**Proteins in tissue of the symmetrical brain coral Pseudodiploria strigosa from Florida reefs (1 to 293 of 587)**

Pseudodiploria strigosa, a common Caribbean brain coral, was sampled from healthy colonies and from colonies with stony coral tissue loss disease, which are combined here. Protein was extracted from tissue attached to skeleton fragments and so includes the coral animal, its dinoflagellate symbionts and associated bacteria. Without a genome for this species, peptides were matched to proteins of related corals, Symbiodinium and a sample-derived metagenome.

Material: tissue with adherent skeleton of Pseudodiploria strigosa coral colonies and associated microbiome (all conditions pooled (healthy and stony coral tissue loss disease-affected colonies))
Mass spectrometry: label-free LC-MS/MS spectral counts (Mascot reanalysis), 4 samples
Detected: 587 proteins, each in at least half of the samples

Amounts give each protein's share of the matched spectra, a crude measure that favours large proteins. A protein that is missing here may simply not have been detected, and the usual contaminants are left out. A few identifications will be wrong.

| Id | Name | Matched species | Abundance (%) | Seen in |
| --- | --- | --- | --- | --- |
| PLOB_00035837 | Actin | Porites lobata | 3.7 | 4/4 |
| AWC38_SpisGene10873 | Histone H4 | Stylophora pistillata | 3.3 | 4/4 |
| PMEA_00020439 | Spectrin alpha chain | Pocillopora meandrina | 3 | 4/4 |
| A0A2B4SNI6 | Tubulin beta chain | Stylophora pistillata | 2.1 | 4/4 |
| P5673_011710 | ATP synthase subunit beta | Acropora cervicornis | 1.6 | 4/4 |
| PMEA_00002586 | Clathrin heavy chain | Pocillopora meandrina | 1.5 | 4/4 |
| PMEA_00015541 | Tubulin alpha chain | Pocillopora meandrina | 1.5 | 4/4 |
| PMEA_00016023 | EF-hand domain-containing protein | Pocillopora meandrina | 1.3 | 4/4 |
| LOC118404505 | Elongation factor 1-alpha | Branchiostoma floridae | 1.3 | 4/4 |
| MYH1 | Myosin heavy chain type 1 | Penaeus vannamei | 1.1 | 3/4 |
| A0A2B4T1C4 | ATP synthase subunit alpha | Stylophora pistillata | 1.1 | 4/4 |
| A0A9W9ZMD0 | Ras- protein Rab-1A | Desmophyllum pertusum | 1 | 4/4 |
| PMEA_00014507 | Spectrin beta chain | Pocillopora meandrina | 0.9 | 4/4 |
| Dync1h1 | Dynein heavy chain, cytoplasmic | Stylophora pistillata | 0.84 | 4/4 |
| MGAL_10B092169A | Actin | Mytilus galloprovincialis | 0.79 | 4/4 |
| Hsp90b1 | Endoplasmin | Stylophora pistillata | 0.78 | 4/4 |
| P5673_032104 | vesicle-fusing ATPase | Acropora cervicornis | 0.77 | 4/4 |
| A0AAU9X4Y2 | ZP domain-containing protein | Pocillopora meandrina | 0.74 | 4/4 |
| PLOB_00026455 | H15 domain-containing protein | Porites lobata | 0.68 | 4/4 |
| PEVE_00043990 | ADP-ribosylation factor | Porites evermanni | 0.68 | 4/4 |
| hsp90a.1 | Heat shock protein HSP 90-alpha 1 | Stylophora pistillata | 0.68 | 4/4 |
| PLOB_00048033 | Uncharacterized protein | Porites lobata | 0.66 | 4/4 |
| Flna | Filamin-A | Stylophora pistillata | 0.65 | 3/4 |
| A0ABN8LFA5 | Glutamate dehydrogenase | Porites evermanni | 0.59 | 3/4 |
| Act87E | Actin-87E | Drosophila melanogaster | 0.57 | 4/4 |
| AWC38_SpisGene5058 | Myosin heavy chain, striated muscle | Stylophora pistillata | 0.56 | 4/4 |
| PEVE_00012132 | phosphoenolpyruvate carboxykinase (GTP) | Porites evermanni | 0.56 | 3/4 |
| P5673_007829 | Elongation factor 2 | Acropora cervicornis | 0.52 | 4/4 |
| P5673_009254 | Sodium/potassium-transporting ATPase subunit alpha | Acropora cervicornis | 0.5 | 4/4 |
| AP1B1 | AP complex subunit beta | Stylophora pistillata | 0.5 | 4/4 |
| A0AAD9QPL0 | Ras-related protein Rab-11A | Acropora cervicornis | 0.49 | 4/4 |
| IDH2 | Isocitrate dehydrogenase | Desmophyllum pertusum | 0.48 | 4/4 |
| ahcy-b | Adenosylhomocysteinase | Stylophora pistillata | 0.46 | 4/4 |
| A0A2B4SIK4 | Ras-like protein RAS2 | Stylophora pistillata | 0.46 | 4/4 |
| RAB2 | Ras-related protein Rab-2 | Stylophora pistillata | 0.45 | 4/4 |
| VHAA | H(+)-transporting two-sector ATPase | Stylophora pistillata | 0.42 | 4/4 |
| PMEA_00010932 | Heat shock protein 70 | Pocillopora meandrina | 0.41 | 4/4 |
| PLOB_00031356 | Catalase | Porites lobata | 0.37 | 4/4 |
| PMEA_00025624 | AP-2 complex subunit alpha | Pocillopora meandrina | 0.36 | 4/4 |
| ACTN1 | Alpha-actinin-1 | Stylophora pistillata | 0.35 | 4/4 |
| PMEA_00020309 | Band 7 domain-containing protein | Pocillopora meandrina | 0.35 | 4/4 |
| PMEA_00033889 | Aminopeptidase | Pocillopora meandrina | 0.35 | 3/4 |
| IQGAP1 | Ras GTPase-activating-like protein IQGAP1 | Stylophora pistillata | 0.34 | 4/4 |
| RpS18 | Small ribosomal subunit protein uS13 | Desmophyllum pertusum | 0.34 | 4/4 |
| TLN1 | Talin-1 | Stylophora pistillata | 0.32 | 4/4 |
| PMEA_00026719 | small monomeric GTPase | Pocillopora meandrina | 0.32 | 4/4 |
| PMEA_00010499 | Aldehyde dehydrogenase domain-containing protein | Pocillopora meandrina | 0.32 | 4/4 |
| A0A2B4RKT5 | Actin-related protein 2-B | Stylophora pistillata | 0.32 | 4/4 |
| PMEA_00008696 | FERM domain-containing protein | Pocillopora meandrina | 0.31 | 4/4 |
| ruvbl2 | RuvB-like helicase | Stylophora pistillata | 0.31 | 4/4 |
| A0ABN8MD88 | AAA+ ATPase domain-containing protein | Porites evermanni | 0.3 | 4/4 |
| P5673_003394 | Protein disulfide-isomerase | Acropora cervicornis | 0.29 | 3/4 |
| PMEA_00019409 | Alpha-1,4 glucan phosphorylase | Pocillopora meandrina | 0.29 | 3/4 |
| A0A9W9YNU3 | Ras-related protein Rab-14 | Desmophyllum pertusum | 0.29 | 4/4 |
| PMEA_00004820 | 10-formyltetrahydrofolate dehydrogenase | Pocillopora meandrina | 0.29 | 4/4 |
| PMEA_00021912 | Sorting nexin-2 | Pocillopora meandrina | 0.28 | 3/4 |
| P5673_021639 | Enolase | Acropora cervicornis | 0.28 | 4/4 |
| A0ABN8PDF6 | EF-hand domain-containing protein | Porites lobata | 0.28 | 4/4 |
| His2B | Histone H2B | Drosophila melanogaster | 0.28 | 4/4 |
| HADHB | Trifunctional enzyme subunit beta, mitochondrial | Stylophora pistillata | 0.28 | 3/4 |
| PMEA_00031677 | RNA helicase | Pocillopora meandrina | 0.28 | 4/4 |
| P5673_016859 | Myosin regulatory light polypeptide 9 | Acropora cervicornis | 0.28 | 4/4 |
| CROCC | Rootletin | Stylophora pistillata | 0.28 | 4/4 |
| RPS2 | Small ribosomal subunit protein uS5 | Desmophyllum pertusum | 0.26 | 4/4 |
| PMEA_00028264 | EF-hand domain-containing protein | Pocillopora meandrina | 0.26 | 4/4 |
| A0A2B4S2E1 | 40S ribosomal protein S3 | Stylophora pistillata | 0.26 | 4/4 |
| PRDX6_1 | Peroxiredoxin-6 | Desmophyllum pertusum | 0.26 | 4/4 |
| A0AAU9VYN8 | Histone H2A | Pocillopora meandrina | 0.26 | 4/4 |
| A0A2B4S4B1 | 14-3-3 protein-like | Stylophora pistillata | 0.26 | 4/4 |
| A0A2B4SRP3 | Ribosomal protein S6 kinase | Stylophora pistillata | 0.26 | 4/4 |
| PEVE_00033645 | Fructose-bisphosphate aldolase | Porites evermanni | 0.26 | 3/4 |
| PMEA_00024759 | Propionyl-CoA carboxylase beta chain, mitochondrial | Pocillopora meandrina | 0.26 | 4/4 |
| PEVE_00038364 | Coatomer subunit alpha | Porites evermanni | 0.25 | 4/4 |
| A0A9X0CLC9 | Serine/threonine-protein phosphatase | Desmophyllum pertusum | 0.25 | 4/4 |
| P5673_002380 | T-complex protein 1 subunit eta | Acropora cervicornis | 0.25 | 3/4 |
| PMEA_00026380 | Uncharacterized protein | Pocillopora meandrina | 0.25 | 4/4 |
| PMEA_00015967 | Beta'-coat protein | Pocillopora meandrina | 0.25 | 4/4 |
| A0AAD9VG87 | Ras-related protein Rab-6A | Acropora cervicornis | 0.25 | 4/4 |
| Rab3 | Ras-related protein Rab-3 | Stylophora pistillata | 0.25 | 4/4 |
| GDI1 | Rab GDP dissociation inhibitor | Stylophora pistillata | 0.24 | 4/4 |
| PMEA_00027465 | Glucose-6-phosphate isomerase | Pocillopora meandrina | 0.23 | 4/4 |
| PRDX1 | thioredoxin-dependent peroxiredoxin | Stylophora pistillata | 0.23 | 4/4 |
| PLOB_00005117 | EF-hand domain-containing protein | Porites lobata | 0.23 | 4/4 |
| PMEA_00033027 | ADP/ATP translocase | Pocillopora meandrina | 0.23 | 4/4 |
| PRKG1 | cGMP-dependent protein kinase | Desmophyllum pertusum | 0.23 | 4/4 |
| PLOB_00039822 | Triosephosphate isomerase | Porites lobata | 0.23 | 3/4 |
| A0A2B4RPG0 | cAMP-dependent protein kinase type I-alpha regulatory subunit | Stylophora pistillata | 0.23 | 4/4 |
| A0A9X0A6S7 | Ras- protein Rab-8A | Desmophyllum pertusum | 0.23 | 4/4 |
| A0A2B4R8X2 | RNA helicase | Stylophora pistillata | 0.23 | 4/4 |
| CCT6A | T-complex protein 1 subunit zeta | Desmophyllum pertusum | 0.23 | 4/4 |
| PMEA_00001013 | Vacuolar protein sorting-associated protein 35 | Pocillopora meandrina | 0.23 | 3/4 |
| A0A2B4SPI2 | Small ribosomal subunit protein uS9 | Stylophora pistillata | 0.23 | 4/4 |
| VHA55 | Vacuolar proton pump subunit B | Stylophora pistillata | 0.23 | 4/4 |
| P5673_020134 | Dolichyl-diphosphooligosaccharide--protein glycosyltransferase 48 kDa subunit | Acropora cervicornis | 0.23 | 4/4 |
| PMEA_00007414 | Vinculin | Pocillopora meandrina | 0.22 | 3/4 |
| Actr3 | Actin-related protein 3 | Stylophora pistillata | 0.22 | 4/4 |
| Gnaq | Guanine nucleotide-binding protein subunit alpha | Stylophora pistillata | 0.22 | 4/4 |
| Fam49b | Protein FAM49B | Stylophora pistillata | 0.22 | 4/4 |
| A0A1J0CND4 | Ankyrin | Orbicella faveolata | 0.22 | 3/4 |
| PMEA_00012634 | EF-hand domain-containing protein | Pocillopora meandrina | 0.22 | 4/4 |
| A0A2B4RY17 | Guanine nucleotide-binding protein G(s) subunit alpha | Stylophora pistillata | 0.22 | 4/4 |
| PMEA_00019401 | small monomeric GTPase | Pocillopora meandrina | 0.22 | 4/4 |
| PMEA_00000730 | Aspartate aminotransferase | Pocillopora meandrina | 0.22 | 4/4 |
| A0ABN8LSS8 | Actin-related protein 2/3 complex subunit 4 | Porites evermanni | 0.22 | 4/4 |
| copg2 | Coatomer subunit gamma | Stylophora pistillata | 0.21 | 3/4 |
| P5673_008276 | Heat shock protein HSP 90-alpha 1 | Acropora cervicornis | 0.21 | 4/4 |
| A0A2B4S625 | 6-phosphogluconate dehydrogenase, decarboxylating | Stylophora pistillata | 0.2 | 4/4 |
| P5673_029815 | Multifunctional protein ADE2 | Acropora cervicornis | 0.2 | 4/4 |
| P5673_030864 | Phosphate carrier protein | Acropora cervicornis | 0.2 | 4/4 |
| ran | GTP-binding nuclear protein | Stylophora pistillata | 0.2 | 4/4 |
| P5673_026346 | Prohibitin | Acropora cervicornis | 0.2 | 4/4 |
| PMEA_00025692 | Uncharacterized protein | Pocillopora meandrina | 0.2 | 3/4 |
| PMEA_00033299 | serine--tRNA ligase | Pocillopora meandrina | 0.19 | 4/4 |
| Snx6 | Sorting nexin | Stylophora pistillata | 0.19 | 3/4 |
| PMEA_00005683 | Phosphoglycerate kinase | Pocillopora meandrina | 0.19 | 4/4 |
| PLOB_00011627 | T-complex protein 1 subunit alpha | Porites lobata | 0.19 | 4/4 |
| CCT8 | T-complex protein 1 subunit theta | Stylophora pistillata | 0.19 | 4/4 |
| PMEA_00013095 | UTP--glucose-1-phosphate uridylyltransferase | Pocillopora meandrina | 0.19 | 4/4 |
| PEVE_00029921 | Polyadenylate-binding protein | Porites evermanni | 0.19 | 4/4 |
| P5673_020915 | Serine/threonine-protein phosphatase | Acropora cervicornis | 0.19 | 4/4 |
| IARS | Isoleucine--tRNA ligase, cytoplasmic | Stylophora pistillata | 0.19 | 3/4 |
| PLOB_00026159 | Histidine kinase/HSP90-like ATPase domain-containing protein | Porites lobata | 0.19 | 3/4 |
| PMEA_00015272 | Calreticulin | Pocillopora meandrina | 0.18 | 3/4 |
| A0A2B4RGQ6 | AP-1 complex subunit gamma | Stylophora pistillata | 0.18 | 4/4 |
| A0A2B4SKV8 | 60 kDa heat shock protein, mitochondrial | Stylophora pistillata | 0.18 | 3/4 |
| Rpl23a | 60S ribosomal protein L23a | Stylophora pistillata | 0.17 | 4/4 |
| AP1M1 | AP-1 complex subunit mu-1 | Stylophora pistillata | 0.17 | 4/4 |
| PMEA_00010081 | T-complex protein 1 subunit gamma | Pocillopora meandrina | 0.17 | 4/4 |
| A0A9W9ZYW9 | FERM domain-containing protein | Desmophyllum pertusum | 0.17 | 3/4 |
| PEVE_00030155 | Xylose isomerase | Porites evermanni | 0.17 | 3/4 |
| A0ABN8NVI3 | L-tryptophan decarboxylase PsiD-like domain-containing protein | Porites lobata | 0.17 | 3/4 |
| PMEA_00007147 | UDP-N-acetylglucosamine diphosphorylase | Pocillopora meandrina | 0.17 | 4/4 |
| PMEA_00035040 | Aminopeptidase | Pocillopora meandrina | 0.17 | 3/4 |
| PMEA_00008543 | 40S ribosomal protein S25 | Pocillopora meandrina | 0.17 | 4/4 |
| A0A2B4SN84 | Citrate synthase | Stylophora pistillata | 0.17 | 4/4 |
| OS493_033526 | 5-oxoprolinase | Desmophyllum pertusum | 0.17 | 3/4 |
| PMEA_00009509 | C2 domain-containing protein | Pocillopora meandrina | 0.17 | 4/4 |
| A0A2B4SHZ4 | Serine/threonine-protein phosphatase | Stylophora pistillata | 0.17 | 4/4 |
| A0ABN8MSC5 | Signal peptidase complex catalytic subunit SEC11 | Porites lobata | 0.17 | 4/4 |
| PMEA_00029085 | Proteasome subunit alpha type | Pocillopora meandrina | 0.17 | 4/4 |
| A0A2B4S1W5 | 40S ribosomal protein S14 | Stylophora pistillata | 0.17 | 4/4 |
| MACF1 | Microtubule-actin cross-linking factor 1, isoforms 1/2/3/5 | Stylophora pistillata | 0.17 | 3/4 |
| PTPN11 | protein-tyrosine-phosphatase | Stylophora pistillata | 0.17 | 3/4 |
| OS493_032504 | Probable glycerol kinase | Desmophyllum pertusum | 0.17 | 3/4 |
| PMEA_00034222 | Transaldolase | Pocillopora meandrina | 0.16 | 4/4 |
| A0ABN8MZN1 | Succinate dehydrogenase [ubiquinone] iron-sulfur subunit, mitochondrial | Porites lobata | 0.16 | 4/4 |
| A0A2B4S655 | 26S proteasome regulatory subunit 6B | Stylophora pistillata | 0.16 | 4/4 |
| PMEA_00011500 | PCI domain-containing protein | Pocillopora meandrina | 0.16 | 3/4 |
| A0A2B4RB66 | 60S acidic ribosomal protein P0 | Stylophora pistillata | 0.16 | 4/4 |
| A0ABN8PF01 | Ras-related protein Rab-18-B | Porites lobata | 0.16 | 4/4 |
| PMEA_00011639 | ATP-citrate synthase | Pocillopora meandrina | 0.16 | 4/4 |
| P5673_012356 | Glutathionyl-hydroquinone reductase YqjG | Acropora cervicornis | 0.16 | 3/4 |
| g6pd | Glucose-6-phosphate 1-dehydrogenase | Stylophora pistillata | 0.16 | 4/4 |
| A0AAD9UZ17 | F-actin-capping protein subunit alpha | Acropora cervicornis | 0.16 | 3/4 |
| PEVE_00019963 | 26S proteasome regulatory subunit 7 | Porites evermanni | 0.16 | 3/4 |
| PEVE_00039202 | Spectrin beta chain | Porites evermanni | 0.16 | 3/4 |
| PLOB_00039705 | Urease | Porites lobata | 0.16 | 3/4 |
| A0A2B4RTU5 | Failed axon connections-like | Stylophora pistillata | 0.16 | 3/4 |
| PMEA_00034868 | Serine/threonine-protein phosphatase | Pocillopora meandrina | 0.16 | 4/4 |
| A0ABN8MKQ6 | 26S proteasome non-ATPase regulatory subunit 6 | Porites evermanni | 0.16 | 4/4 |
| Aco2 | Aconitate hydratase, mitochondrial | Stylophora pistillata | 0.16 | 4/4 |
| A0ABN8SHL7 | Aconitate hydratase | Porites evermanni | 0.16 | 4/4 |
| P5673_001641 | T-complex protein 1 subunit beta | Acropora cervicornis | 0.15 | 3/4 |
| P5673_019923 | Core histone macro-H2A.1 | Acropora cervicornis | 0.15 | 3/4 |
| A0A2B4SWT8 | small monomeric GTPase | Stylophora pistillata | 0.15 | 4/4 |
| A0ABN8P3L6 | 60S ribosomal protein L10 | Porites lobata | 0.15 | 4/4 |
| P5673_023120 | Allene oxide synthase-lipoxygenase protein | Acropora cervicornis | 0.15 | 3/4 |
| PMEA_00019662 | TATA-binding protein interacting (TIP20) domain-containing protein | Pocillopora meandrina | 0.14 | 4/4 |
| P5673_015000 | small monomeric GTPase | Acropora cervicornis | 0.14 | 4/4 |
| A0AAD9UYP2 | Charged multivesicular body protein 4b | Acropora cervicornis | 0.14 | 4/4 |
| A0A2B4RIS5 | Eukaryotic peptide chain release factor subunit 1 | Stylophora pistillata | 0.14 | 4/4 |
| HSPA5 | 78 kDa glucose-regulated protein | Stylophora pistillata | 0.14 | 4/4 |
| PMEA_00034913 | Coatomer subunit beta | Pocillopora meandrina | 0.14 | 3/4 |
| PMEA_00007446 | Caspase-3 | Pocillopora meandrina | 0.14 | 3/4 |
| PSMB8 | Proteasome subunit beta | Stylophora pistillata | 0.14 | 3/4 |
| bhmt | Betaine--homocysteine S-methyltransferase 1 | Xenopus laevis | 0.13 | 4/4 |
| A0A2B4RY02 | Very long-chain specific acyl-CoA dehydrogenase, mitochondrial | Stylophora pistillata | 0.13 | 4/4 |
| A0A2B4SHH0 | Ras-related protein Rab-10 | Stylophora pistillata | 0.13 | 4/4 |
| A0A2B4SA27 | Proteasome subunit alpha type | Stylophora pistillata | 0.13 | 4/4 |
| PMEA_00028990 | Alanine--tRNA ligase | Pocillopora meandrina | 0.13 | 3/4 |
| A0A2B4T2T1 | small monomeric GTPase | Stylophora pistillata | 0.13 | 4/4 |
| PMEA_00027403 | 60S ribosomal protein L13 | Pocillopora meandrina | 0.13 | 4/4 |
| PMEA_00017795 | Probable glutamine--tRNA ligase | Pocillopora meandrina | 0.13 | 4/4 |
| PMEA_00015799 | C-1-tetrahydrofolate synthase, cytoplasmic | Pocillopora meandrina | 0.13 | 3/4 |
| PMEA_00008409 | Coatomer subunit delta | Pocillopora meandrina | 0.13 | 4/4 |
| tmsb4 | Thymosin beta-4 | Stylophora pistillata | 0.13 | 3/4 |
| SHMT2_1 | glycine hydroxymethyltransferase | Desmophyllum pertusum | 0.13 | 4/4 |
| PLOB_00029522 | Golgi resident protein GCP60 | Porites lobata | 0.13 | 4/4 |
| A0AAD9UWH5 | 40S ribosomal protein S26 | Acropora cervicornis | 0.13 | 4/4 |
| OLA1 | Obg-like ATPase 1 | Stylophora pistillata | 0.13 | 3/4 |
| SNRNP200 | U5 small nuclear ribonucleoprotein 200 kDa helicase | Stylophora pistillata | 0.13 | 4/4 |
| PMEA_00025312 | Small ribosomal subunit protein uS10 | Pocillopora meandrina | 0.13 | 3/4 |
| A0A2B4SR10 | Ras-related protein Rab-21 | Stylophora pistillata | 0.13 | 4/4 |
| AWC38_SpisGene2885 | Tubulin beta chain | Stylophora pistillata | 0.13 | 4/4 |
| P5673_014793 | Sorcin | Acropora cervicornis | 0.13 | 3/4 |
| PEVE_00018389 | Large ribosomal subunit protein uL11 | Porites evermanni | 0.13 | 4/4 |
| A0A2B4RXC7 | Kinesin heavy chain | Stylophora pistillata | 0.13 | 3/4 |
| A0ABN8N376 | EF-hand domain-containing protein | Porites evermanni | 0.12 | 3/4 |
| PEVE_00013130 | creatine kinase | Porites evermanni | 0.12 | 4/4 |
| PEVE_00019853 | Phenylalanine--tRNA ligase beta subunit | Porites evermanni | 0.12 | 4/4 |
| DLG3_2 | Disks large 3 | Desmophyllum pertusum | 0.12 | 3/4 |
| A0AAD9QTM9 | Cytochrome c | Acropora cervicornis | 0.12 | 3/4 |
| TIM | Triosephosphate isomerase | Penaeus vannamei | 0.12 | 4/4 |
| P5673_001309 | non-specific serine/threonine protein kinase | Acropora cervicornis | 0.12 | 3/4 |
| C7M84_002269 | Glyceraldehyde-3-phosphate dehydrogenase | Penaeus vannamei | 0.12 | 3/4 |
| PMEA_00033859 | Glutamate--tRNA ligase | Pocillopora meandrina | 0.12 | 4/4 |
| RPL3 | 60S ribosomal protein L3 | Stylophora pistillata | 0.12 | 4/4 |
| Arl1 | ADP-ribosylation factor-like protein 1 | Stylophora pistillata | 0.12 | 4/4 |
| SHMT2 | Serine hydroxymethyltransferase | Stylophora pistillata | 0.12 | 3/4 |
| A0ABN8MK25 | Vinculin | Porites evermanni | 0.12 | 2/4 |
| PMEA_00021582 | Uncharacterized protein | Pocillopora meandrina | 0.11 | 4/4 |
| A0A2B4RP09 | Ubiquitin-like-conjugating enzyme ATG3 | Stylophora pistillata | 0.11 | 4/4 |
| A0ABN8M1F8 | Alpha-1,4 glucan phosphorylase | Porites evermanni | 0.11 | 3/4 |
| pdi-2 | Protein disulfide-isomerase | Stylophora pistillata | 0.11 | 3/4 |
| A0ABN8QUX8 | Prohibitin | Porites evermanni | 0.11 | 3/4 |
| PMEA_00002567 | 4-hydroxyphenylpyruvate dioxygenase | Pocillopora meandrina | 0.11 | 3/4 |
| PMEA_00012605 | Aspartate--tRNA ligase, cytoplasmic | Pocillopora meandrina | 0.11 | 3/4 |
| PLOB_00039598 | F-actin-capping protein subunit beta | Porites lobata | 0.11 | 3/4 |
| P5673_013448 | ADP/ATP translocase | Acropora cervicornis | 0.11 | 3/4 |
| PMEA_00033677 | leucine--tRNA ligase | Pocillopora meandrina | 0.11 | 3/4 |
| crt | 3-hydroxybutyryl-CoA dehydratase | Stylophora pistillata | 0.11 | 3/4 |
| PMEA_00007373 | ADP-ribosylation factor 6 | Pocillopora meandrina | 0.11 | 4/4 |
| PLOB_00022057 | Peroxiredoxin-5 | Porites lobata | 0.11 | 3/4 |
| OS493_020146 | Uncharacterized protein | Desmophyllum pertusum | 0.11 | 3/4 |
| PMEA_00009218 | ENTH domain-containing protein | Pocillopora meandrina | 0.11 | 3/4 |
| PMEA_00028389 | Small nuclear ribonucleoprotein-associated protein | Pocillopora meandrina | 0.11 | 3/4 |
| A0ABN8MS47 | Sorting nexin-3 | Porites lobata | 0.11 | 3/4 |
| MYH2 | Myosin heavy chain type 2 | Penaeus vannamei | 0.11 | 2/4 |
| PLOB_00023024 | Spectrin alpha chain | Porites lobata | 0.1 | 3/4 |
| PMEA_00035042 | Staphylococcal nuclease domain-containing protein 1 | Pocillopora meandrina | 0.1 | 4/4 |
| A0AAD9QMA3 | arginine--tRNA ligase | Acropora cervicornis | 0.1 | 3/4 |
| eef1a | Elongation factor 1-alpha | Stylophora pistillata | 0.1 | 4/4 |
| PMEA_00006131 | Guanine nucleotide-binding protein G(I) subunit alpha | Pocillopora meandrina | 0.1 | 3/4 |
| PMEA_00002043 | Eukaryotic translation initiation factor 3 subunit L | Pocillopora meandrina | 0.1 | 4/4 |
| Prdx4 | thioredoxin-dependent peroxiredoxin | Stylophora pistillata | 0.1 | 3/4 |
| A0A2B4S6E3 | beta-N-acetylhexosaminidase | Stylophora pistillata | 0.1 | 3/4 |
| PEVE_00002415 | RRM domain-containing protein | Porites evermanni | 0.1 | 3/4 |
| PMEA_00006788 | cAMP-dependent protein kinase | Pocillopora meandrina | 0.1 | 3/4 |
| A0AAD9Q2Q5 | Tyrosine-protein kinase | Acropora cervicornis | 0.1 | 3/4 |
| A0AAU9XYK2 | 26S proteasome non-ATPase regulatory subunit 7 | Pocillopora meandrina | 0.1 | 3/4 |
| cct4 | T-complex protein 1 subunit delta | Stylophora pistillata | 0.094 | 3/4 |
| A0ABN8QR49 | VP26B protein | Porites lobata | 0.094 | 4/4 |
| OS493_013006 | Alpha-actinin | Desmophyllum pertusum | 0.094 | 3/4 |
| A0A9W9ZQQ4 | Myosin regulatory light polypeptide 9 | Desmophyllum pertusum | 0.094 | 3/4 |
| A0A2B4RQB8 | ADP-ribosylation factor | Stylophora pistillata | 0.094 | 4/4 |
| PMEA_00003617 | Ras-related protein Rab-23 | Pocillopora meandrina | 0.094 | 4/4 |
| A0AAD9QLL2 | small monomeric GTPase | Acropora cervicornis | 0.094 | 3/4 |
| A0A2B4RLC4 | Small nuclear ribonucleoprotein Sm D3 | Stylophora pistillata | 0.094 | 4/4 |
| A0A9W9YW24 | S-phase kinase-associated protein 1 | Desmophyllum pertusum | 0.094 | 3/4 |
| HADHA | Trifunctional enzyme subunit alpha, mitochondrial | Stylophora pistillata | 0.094 | 4/4 |
| PMEA_00006612 | GTP:AMP phosphotransferase, mitochondrial | Pocillopora meandrina | 0.094 | 3/4 |
| PMEA_00003648 | EF-hand domain-containing protein | Pocillopora meandrina | 0.094 | 4/4 |
| DOCK1 | Dedicator of cytokinesis protein 1 | Stylophora pistillata | 0.092 | 3/4 |
| PMEA_00020687 | Succinate dehydrogenase [ubiquinone] flavoprotein subunit, mitochondrial | Pocillopora meandrina | 0.092 | 4/4 |
| Add1 | Alpha-adducin | Stylophora pistillata | 0.092 | 3/4 |
| EIF4A2 | RNA helicase | Stylophora pistillata | 0.092 | 4/4 |
| A0ABN8MH67 | Large ribosomal subunit protein uL18 | Porites evermanni | 0.092 | 4/4 |
| A0A2B4SPU5 | Vacuolar protein sorting-associated protein 29 | Stylophora pistillata | 0.092 | 4/4 |
| PMEA_00035378 | SAM domain-containing protein | Pocillopora meandrina | 0.092 | 3/4 |
| OS493_032010 | Calnexin | Desmophyllum pertusum | 0.092 | 3/4 |
| P5673_003122 | Sorting nexin-8 | Acropora cervicornis | 0.092 | 4/4 |
| A0AAD9Q9I7 | TOM1-like protein 2 | Acropora cervicornis | 0.092 | 3/4 |
| PGM1 | phosphoglucomutase (alpha-D-glucose-1,6-bisphosphate-dependent) | Stylophora pistillata | 0.092 | 4/4 |
| ACTR1A | Alpha-centractin | Desmophyllum pertusum | 0.092 | 3/4 |
| P5673_014012 | Heat shock cognate 71 kDa protein | Acropora cervicornis | 0.092 | 4/4 |
| PMEA_00009247 | RRM domain-containing protein | Pocillopora meandrina | 0.092 | 3/4 |
| EEF2 | Elongation factor 2 | Stylophora pistillata | 0.092 | 3/4 |
| Pcyt2 | ethanolamine-phosphate cytidylyltransferase | Stylophora pistillata | 0.092 | 3/4 |
| PMEA_00021713 | PH domain-containing protein | Pocillopora meandrina | 0.092 | 3/4 |
| A0ABN8MU79 | HIT domain-containing protein | Porites lobata | 0.092 | 3/4 |
| A0A2B4SPS6 | 10 kDa heat shock protein, mitochondrial | Stylophora pistillata | 0.092 | 4/4 |
| A0A2B4SLE3 | Proteasome subunit alpha type | Stylophora pistillata | 0.092 | 3/4 |
| A0A2B4RKT3 | 26S proteasome non-ATPase regulatory subunit 2 | Stylophora pistillata | 0.092 | 3/4 |
| A0ABN8MZT4 | Phosphomannomutase | Porites lobata | 0.086 | 2/4 |
| A0ABN8M9S5 | Proteasome subunit beta | Porites evermanni | 0.086 | 2/4 |
| A0A2B4T139 | Transducin-like enhancer protein 1 | Stylophora pistillata | 0.086 | 2/4 |
| A0A2B4RSK6 | Small ribosomal subunit protein eS1 | Stylophora pistillata | 0.086 | 2/4 |
| PMEA_00000084 | glutamine--fructose-6-phosphate transaminase (isomerizing) | Pocillopora meandrina | 0.086 | 2/4 |
| A0A2B4SY69 | Calcium-binding protein 39 | Stylophora pistillata | 0.085 | 3/4 |
| A0A7M7NZ19 | Glyceraldehyde-3-phosphate dehydrogenase | Strongylocentrotus purpuratus | 0.085 | 3/4 |
| mls | malate synthase | Stylophora pistillata | 0.085 | 3/4 |
| A0ABN8M2Q4 | K Homology domain-containing protein | Porites evermanni | 0.085 | 3/4 |
| CCBL2 | Kynurenine--oxoglutarate transaminase 3 | Stylophora pistillata | 0.085 | 3/4 |
| Akt3 | non-specific serine/threonine protein kinase | Stylophora pistillata | 0.085 | 3/4 |
| PMEA_00006385 | glutamate carboxypeptidase II | Pocillopora meandrina | 0.085 | 3/4 |
| PDCD6IP | Rhophilin, Rho GTPase binding protein | Desmophyllum pertusum | 0.085 | 3/4 |
| OS493_013992 | 6-phosphogluconate dehydrogenase, decarboxylating | Desmophyllum pertusum | 0.085 | 3/4 |
| PMEA_00023189 | Phosphatase PP2A regulatory subunit A/Splicing factor 3B subunit 1-like HEAT repeat domain-containing protein | Pocillopora meandrina | 0.085 | 3/4 |
| FSCN1 | Fascin | Desmophyllum pertusum | 0.085 | 3/4 |
| A0A7M7N1S2 | Ras-related protein Rab | Strongylocentrotus purpuratus | 0.085 | 3/4 |
| PEVE_00035298 | AAA+ ATPase domain-containing protein | Porites evermanni | 0.085 | 3/4 |
| A0ABN8NDA7 | RNA helicase | Porites lobata | 0.085 | 3/4 |
| PEVE_00023810 | Dolichyl-diphosphooligosaccharide--protein glycosyltransferase subunit STT3A | Porites evermanni | 0.085 | 3/4 |

Actin, histone H4, spectrin and beta-tubulin lead the list, with ATP synthase subunits, clathrin, alpha-tubulin and elongation factor 1-alpha also prominent. Values are each protein's share of all spectra in the sample, not absolute amounts. Several entries carry names of homologues from distant animals, such as a myosin heavy chain, and should be read as coral versions of these protein families.